# PP_3099 (Uricase/urate oxidase), Pseudomonas putida

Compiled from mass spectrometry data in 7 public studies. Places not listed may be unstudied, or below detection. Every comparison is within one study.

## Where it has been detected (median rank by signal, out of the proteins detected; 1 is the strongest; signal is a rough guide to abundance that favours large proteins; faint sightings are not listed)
  cultured cells  rank 480 of 1800 (7 studies, 85 to 740)

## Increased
  fleQ deletion vs parent strain, in engineered Pseudomonas putida KT2440 strain 2162 cells: 3x (n=4)
  evolved strain LSM1 vs parental strain JE3692, both in glucose minimal medium, in cells of engineered Pseudomonas putida KT2440 strains: 2.5x (n=4)
  evolved strain LSM1 vs parental strain JE3692, both in high sugar mixture medium, in cells of engineered Pseudomonas putida KT2440 strains: 8.6x (n=4)
  24 h vs 8 h in deepwell plates, in Pseudomonas putida KT2440 engineered strain 2595: 1.8x (n=3)
  48 h vs 8 h in deepwell plates, in Pseudomonas putida KT2440 engineered strain 2595: 2.1x (n=3)
  24 h vs 8 h in tubes, in Pseudomonas putida KT2440 engineered strain 2595: 1.9x (n=3)
  48 h vs 8 h in tubes, in Pseudomonas putida KT2440 engineered strain 2595: 1.9x (n=3)

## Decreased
  gacA deletion vs parent strain, in engineered Pseudomonas putida KT2440 strain 2162 cells: 41x (n=4)
  acetate-evolved clone vs parental strain, both grown in 100 mM acetate, in genome-reduced Pseudomonas putida KT2440 SEM1.4 cells grown on acetate minimal medium: 210x (n=4)
  gacA E197K and fabB L77P double mutant vs parental strain, both grown in 100 mM acetate, in genome-reduced Pseudomonas putida KT2440 SEM1.4 cells grown on acetate minimal medium: 79x (n=4)